Title: ERBB-3 BINDING PROTEIN 1 (LOC100282838), Zea mays [B6TBW4]

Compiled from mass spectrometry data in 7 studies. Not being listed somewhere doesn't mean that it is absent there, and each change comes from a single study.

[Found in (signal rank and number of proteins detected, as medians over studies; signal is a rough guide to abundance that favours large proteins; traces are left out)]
• root (Zea mays with Herbaspirillum seropedicae) [no. 500 of 1000 (1 study)]
• root [no. 800 of 2200 (3 studies, 360 to 1100)]
• leaf [no. 870 of 1600 (2 studies, 760 to 990)]

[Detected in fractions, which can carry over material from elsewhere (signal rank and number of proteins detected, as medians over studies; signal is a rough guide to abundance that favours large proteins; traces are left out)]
• leaf, depleted of abundant proteins [no. 580 of 2100 (1 study)]

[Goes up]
• PEG osmotic stress vs control in tolerant line, in leaves of popcorn maize seedlings of the osmotic-tolerant inbred line 1824-2: 3.1-fold (n=3)
• PEG osmotic stress vs control in sensitive line, in leaves of popcorn maize seedlings of the osmotic-sensitive inbred line 1877-3: 5.9-fold (n=3)